== Neurospora crassa cot-1 (Serine/threonine-protein kinase cot-1) ==

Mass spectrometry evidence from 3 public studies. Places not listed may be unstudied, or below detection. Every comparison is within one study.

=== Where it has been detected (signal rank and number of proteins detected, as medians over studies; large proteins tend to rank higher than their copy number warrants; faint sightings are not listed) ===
* mycelium; #660 of 3600 (1 study)
* cultured cells; #740 of 3200 (2 studies, 670 to 820)
* conidia; #960 of 3600 (1 study)